Glycine max LOC100781158 – Pyruvate kinase [A0A0R0EXX1]

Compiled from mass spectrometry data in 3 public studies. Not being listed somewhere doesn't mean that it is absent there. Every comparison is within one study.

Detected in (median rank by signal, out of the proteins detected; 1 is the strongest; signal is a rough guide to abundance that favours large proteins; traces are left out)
- root: no. 1800 of 5500 (1 study)
- radicle: no. 2000 of 3100 (1 study)
- alternative protein food: no. 2400 of 4300 (1 study)